**Drosophila melanogaster Dmel\CG1824, Mitochondrial potassium channel ATP-binding subunit**

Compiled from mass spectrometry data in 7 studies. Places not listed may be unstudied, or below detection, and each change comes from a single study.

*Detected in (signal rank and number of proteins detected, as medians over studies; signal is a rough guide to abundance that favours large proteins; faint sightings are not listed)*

- flight muscle  #1100 of 2200 (1 study)
- prepupa  #2700 of 6900 (1 study)
- larva  #2500 of 5100 (2 studies, 2300 to 2700)
- head  #2700 of 5300 (3 studies, 2700 to 3100)

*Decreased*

- salm knockdown vs wild type — indirect flight muscles of adult Drosophila melanogaster — 5x (n=2)

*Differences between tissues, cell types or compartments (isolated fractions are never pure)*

- jump muscle vs flight muscle — Drosophila melanogaster — 16x lower (n=2)